**cpeb1-b (Cytoplasmic polyadenylation element-binding protein 1-B) in Xenopus laevis [Q52KN7]**

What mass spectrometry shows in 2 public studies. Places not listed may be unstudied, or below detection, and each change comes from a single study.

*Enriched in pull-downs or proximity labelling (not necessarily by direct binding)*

SCAI-C antibody pull-down vs control IgG [antibody pull-downs from Xenopus laevis egg extract]: quantified only in SCAI-C (n=4)
hnRNP antibody IP vs control IgG IP [immunoprecipitates from size-exclusion void fractions of formaldehyde-crosslinked stage II Xenopus laevis oocyte lysate]: 2.8× (n=4)
Staufen antibody IP vs control IgG IP [immunoprecipitates from size-exclusion void fractions of formaldehyde-crosslinked stage II Xenopus laevis oocyte lysate]: 3.2× (n=4)